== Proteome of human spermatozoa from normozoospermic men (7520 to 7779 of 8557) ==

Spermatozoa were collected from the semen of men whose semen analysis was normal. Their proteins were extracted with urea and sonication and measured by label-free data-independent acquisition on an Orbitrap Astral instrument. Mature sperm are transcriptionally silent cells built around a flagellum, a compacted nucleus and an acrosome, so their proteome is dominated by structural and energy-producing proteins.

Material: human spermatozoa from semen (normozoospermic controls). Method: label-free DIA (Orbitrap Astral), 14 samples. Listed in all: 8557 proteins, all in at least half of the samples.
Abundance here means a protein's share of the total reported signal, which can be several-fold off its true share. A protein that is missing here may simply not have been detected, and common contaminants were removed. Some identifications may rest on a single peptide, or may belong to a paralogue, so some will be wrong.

symbol,protein id,abundance (ppm),seen in
SERPINB2,P05120,3.3,8/14
NXT2,Q9NPJ8,3.3,13/14
CENPS,Q8N2Z9,3.3,13/14
ZC3H14,Q6PJT7,3.3,13/14
MGRN1,O60291,3.3,9/14
GASK1B,Q6UWH4,3.3,14/14
CDK9,P50750,3.3,14/14
ITM2C,Q9NQX7,3.3,14/14
MTHFSD,Q2M296,3.3,10/14
TLN2,Q9Y4G6,3.3,13/14
CMIP,Q8IY22,3.3,14/14
PRAME,P78395,3.3,13/14
FOXRED2,Q8IWF2,3.3,9/14
AHCTF1,Q8WYP5,3.3,14/14
MAGEB1,P43366,3.3,11/14
RNGTT,O60942,3.3,14/14
LYST,Q99698,3.3,14/14
CRNKL1,Q9BZJ0,3.3,14/14
KHNYN,O15037,3.3,14/14
MAPK12,P53778,3.3,11/14
HLA-DMA,P28067,3.3,12/14
GUF1,Q8N442,3.3,14/14
KDM1A,O60341,3.3,14/14
CPEB3,Q8NE35,3.3,13/14
NXF1,Q9UBU9,3.3,14/14
CD109,Q6YHK3,3.3,14/14
PIWIL2,Q8TC59,3.2,14/14
GLB1L2,Q8IW92,3.2,9/14
TMTC4,Q5T4D3,3.2,13/14
CDC27,P30260,3.2,14/14
ENPP1,P22413,3.2,13/14
FMN1,Q68DA7,3.2,12/14
RNF167,Q9H6Y7,3.2,14/14
CHPF2,Q9P2E5,3.2,11/14
CDKN2AIP,Q9NXV6,3.2,14/14
ZFR,Q96KR1,3.2,13/14
MRPL24,Q96A35,3.2,10/14
MED14,O60244,3.2,12/14
PTRH1,Q86Y79,3.2,13/14
MYBPC3,Q14896,3.2,12/14
MSANTD4,Q8NCY6,3.2,12/14
FAT2,Q9NYQ8,3.2,14/14
SRGAP2,O75044,3.2,14/14
SCD5,Q86SK9,3.2,13/14
TNIP1,Q15025,3.2,11/14
ANKRD50,Q9ULJ7,3.2,14/14
BOLA1,Q9Y3E2,3.2,10/14
CLSTN3,Q9BQT9,3.2,14/14
ADGRE5,P48960,3.2,12/14
BIRC2,Q13490,3.2,12/14
ACTRT1,Q8TDG2,3.2,11/14
TANC1,Q9C0D5,3.2,11/14
ANAPC10,Q9UM13,3.2,11/14
CD2BP2,O95400,3.2,13/14
TMPRSS11E,Q9UL52,3.2,11/14
DNAAF1,Q8NEP3,3.2,14/14
LZTR1,Q8N653,3.2,14/14
MRPS11,P82912,3.2,9/14
ROBO1,Q9Y6N7,3.2,11/14
ACAP1,Q15027,3.2,10/14
DMBT1,Q9UGM3,3.2,11/14
RHOF,Q9HBH0,3.2,12/14
MRPL16,Q9NX20,3.2,11/14
CEP128,Q6ZU80,3.1,14/14
PRPF40A,O75400,3.1,13/14
SMARCA1,P28370,3.1,14/14
TSPAN14,Q8NG11,3.1,14/14
CYP7B1,O75881,3.1,10/14
KLHL28,Q9NXS3,3.1,11/14
ITGB5,P18084,3.1,14/14
RPRD1B,Q9NQG5,3.1,13/14
PRMT8,Q9NR22,3.1,11/14
FAM13A,O94988,3.1,14/14
TTLL9,Q3SXZ7,3.1,12/14
HOMEZ,Q8IX15,3.1,11/14
DUS1L,Q6P1R4,3.1,14/14
BLOC1S6,Q9UL45,3.1,12/14
SECISBP2,Q96T21,3.1,11/14
TRIM22,Q8IYM9,3.1,8/14
RBM44,Q6ZP01,3.1,9/14
PARD3,Q8TEW0,3.1,11/14
FAR1,Q8WVX9,3.1,14/14
RNF25,Q96BH1,3.1,14/14
SH2B1,Q9NRF2,3.1,14/14
GIGYF1,O75420,3.1,12/14
WDR82,Q6UXN9,3.1,13/14
ACYP2,P14621,3.1,10/14
DAAM1,Q9Y4D1,3.1,12/14
LPCAT1,Q8NF37,3.1,14/14
SENP3,Q9H4L4,3.1,12/14
ABRAXAS1,Q6UWZ7,3.1,8/14
EXOSC1,Q9Y3B2,3.1,14/14
OTOG,Q6ZRI0,3.1,12/14
PDE4DIP,Q5VU43,3.1,10/14
SH3BP5L,Q7L8J4,3.1,14/14
RPL39/RPL39P5,P62891,3.1,8/14
PARG,Q86W56,3.1,14/14
FIP1L1,Q6UN15,3.1,11/14
PLIN5,Q00G26,3.1,14/14
NDFIP2,Q9NV92,3.1,13/14
GPT,P24298,3.1,14/14
PIK3C2G,O75747,3.1,11/14
STXBP4,Q6ZWJ1,3.1,14/14
DCN,P07585,3,10/14
HCFC1,P51610,3,14/14
ISCA1,Q9BUE6,3,13/14
ARHGEF38,Q9NXL2,3,13/14
POTEJ,P0CG39,3,11/14
DHX38,Q92620,3,14/14
MPG,P29372,3,14/14
AXL,P30530,3,9/14
SIGIRR,Q6IA17,3,13/14
LPXN,O60711,3,12/14
FBXL13,Q8NEE6,3,13/14
SLC35B3,Q9H1N7,3,12/14
ACOX2,Q99424,3,13/14
ECE1,P42892,3,12/14
CCDC179,H3BU77,3,14/14
NAIP,Q13075,3,10/14
WDR53,Q7Z5U6,3,14/14
PSD4,Q8NDX1,3,13/14
SELENON,Q9NZV5,3,10/14
CBLB,Q13191,3,9/14
KATNAL1,Q9BW62,3,12/14
FAM20B,O75063,3,14/14
POT1,Q9NUX5,3,14/14
NCAPH,Q15003,3,13/14
ANKIB1,Q9P2G1,3,14/14
SLC10A7,Q0GE19,3,12/14
SLC4A7,Q9Y6M7,3,12/14
SLC9A8,Q9Y2E8,3,9/14
CDK14,O94921,3,12/14
GARRE1,O15063,3,11/14
RAD1,O60671,3,12/14
FHL2,Q14192,3,13/14
SMARCB1,Q12824,3,14/14
IL1RN,P18510,3,11/14
COL9A1,P20849,3,10/14
SLC4A10,Q6U841,3,11/14
GREM2,Q9H772,3,12/14
PPP1R37,O75864,3,13/14
COP1,Q8NHY2,3,10/14
MGME1,Q9BQP7,3,14/14
GAS7,O60861,2.9,13/14
CSGALNACT1,Q8TDX6,2.9,14/14
GPLD1,P80108,2.9,11/14
CRLF1,O75462,2.9,13/14
SLC22A5,O76082,2.9,14/14
RASSF5,Q8WWW0,2.9,13/14
CD163,Q86VB7,2.9,12/14
TAF7L,Q5H9L4,2.9,10/14
ANXA8/ANXA8L1,P13928,2.9,12/14
RCBTB1,Q8NDN9,2.9,13/14
METRNL,Q641Q3,2.9,10/14
RBP4,P02753,2.9,11/14
LYPD3,O95274,2.9,13/14
POLR3E,Q9NVU0,2.9,12/14
MTRFR,Q9H3J6,2.9,11/14
COQ5,Q5HYK3,2.9,11/14
SNRK,Q9NRH2,2.9,11/14
HDGF,P51858,2.9,14/14
GNA15,P30679,2.9,10/14
MTMR10,Q9NXD2,2.9,14/14
TTYH3,Q9C0H2,2.9,11/14
EDA,Q92838,2.9,12/14
TBPL1,P62380,2.9,14/14
PYCARD,Q9ULZ3,2.9,12/14
MPP7,Q5T2T1,2.9,11/14
CNTN4,Q8IWV2,2.9,13/14
CEP164,Q9UPV0,2.9,12/14
INTS3,Q68E01,2.9,12/14
SKAP2,O75563,2.9,8/14
TUBE1,Q9UJT0,2.9,12/14
SCAI,Q8N9R8,2.9,13/14
UQCC1,Q9NVA1,2.9,13/14
ZCCHC3,Q9NUD5,2.9,13/14
TTLL2,Q9BWV7,2.9,11/14
ARHGAP25,P42331,2.9,13/14
TSPAN33,Q86UF1,2.8,14/14
CSTF1,Q05048,2.8,13/14
STARD5,Q9NSY2,2.8,13/14
FBXL14,Q8N1E6,2.8,12/14
FAM221A,A4D161,2.8,12/14
HYAL2,Q12891,2.8,13/14
MAPDA,Q6DHV7,2.8,13/14
NSMCE3,Q96MG7,2.8,13/14
MFSD14A,Q96MC6,2.8,11/14
SNX24,Q9Y343,2.8,14/14
PENK,P01210,2.8,14/14
PCOLCE,Q15113,2.8,11/14
DCP2,Q8IU60,2.8,14/14
TGS1,Q96RS0,2.8,12/14
LDLR,P01130,2.8,14/14
PKP3,Q9Y446,2.8,13/14
MRPL3,P09001,2.8,13/14
CILP2,Q8IUL8,2.8,13/14
HPS4,Q9NQG7,2.8,13/14
NOSIP,Q9Y314,2.8,13/14
TACC3,Q9Y6A5,2.8,14/14
HDAC4,P56524,2.8,12/14
TAF9/TAF9B,Q16594,2.8,13/14
INTS7,Q9NVH2,2.8,14/14
BCL2,P10415,2.8,13/14
CDNF,Q49AH0,2.8,13/14
RNPEPL1,Q9HAU8,2.8,14/14
SLCO4C1,Q6ZQN7,2.8,10/14
PI4KB,Q9UBF8,2.8,14/14
WDFY2,Q96P53,2.8,12/14
FUT2,Q10981,2.8,10/14
EPB41,P11171,2.8,14/14
PALM3,A6NDB9,2.8,10/14
RNF149,Q8NC42,2.8,10/14
UBE2S,Q16763,2.8,10/14
HGSNAT,Q68CP4,2.8,9/14
DNAAF2,Q9NVR5,2.8,14/14
CHI3L1,P36222,2.8,9/14
SDR9C7,Q8NEX9,2.8,9/14
INTS2,Q9H0H0,2.8,14/14
TRIM66,O15016,2.8,10/14
GPAT3,Q53EU6,2.8,14/14
COCH,O43405,2.8,9/14
SMG1,Q96Q15,2.7,14/14
COL6A1,P12109,2.7,13/14
LIPH,Q8WWY8,2.7,14/14
RAD51B,O15315,2.7,12/14
FCRLB,Q6BAA4,2.7,9/14
RAVER1,Q8IY67,2.7,14/14
ZFYVE26,Q68DK2,2.7,12/14
PLEK,P08567,2.7,11/14
IGSF10,Q6WRI0,2.7,13/14
TRPC4AP,Q8TEL6,2.7,13/14
BCKDK,O14874,2.7,14/14
TCOF1,Q13428,2.7,9/14
IFI35,P80217,2.7,13/14
LIG4,P49917,2.7,13/14
HDGFL3,Q9Y3E1,2.7,12/14
ARHGAP44,Q17R89,2.7,13/14
TMEM41B,Q5BJD5,2.7,14/14
ELMO1,Q92556,2.7,10/14
CDC14C,A4D256,2.7,14/14
YTHDF1,Q9BYJ9,2.7,11/14
SLC15A1,P46059,2.7,13/14
MLX,Q9UH92,2.7,13/14
IGHG3,P01860,2.7,14/14
RCN3,Q96D15,2.7,13/14
USP39,Q53GS9,2.7,13/14
GRAMD1C,Q8IYS0,2.7,10/14
KIAA1217,Q5T5P2,2.7,14/14
TAB3,Q8N5C8,2.7,10/14
NPL,Q9BXD5,2.7,8/14
IGHV3-7,P01780,2.7,12/14
DDX18,Q9NVP1,2.7,11/14
PNMA1,Q8ND90,2.7,10/14
BMERB1,Q96MC5,2.7,10/14
TBL3,Q12788,2.7,13/14
CWC22,Q9HCG8,2.7,11/14
IRS1,P35568,2.7,9/14
GON4L,Q3T8J9,2.7,12/14
YBX3,P16989,2.7,13/14
HTRA4,P83105,2.7,11/14